**nagB – Glucosamine-6-phosphate deaminase, Proteus mirabilis**

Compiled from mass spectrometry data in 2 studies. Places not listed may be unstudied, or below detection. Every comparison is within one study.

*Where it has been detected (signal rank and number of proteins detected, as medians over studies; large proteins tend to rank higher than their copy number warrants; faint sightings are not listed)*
- biofilm (Proteus mirabilis with Escherichia coli) [no. 250 of 5300 (1 study)]
- biofilm (Proteus mirabilis with Escherichia coli with Enterococcus faecalis) [no. 300 of 5700 (1 study)]
- biofilm (Proteus mirabilis with Enterococcus faecalis) [no. 350 of 5000 (1 study)]
- cultured cells [no. 810 of 1700 (1 study)]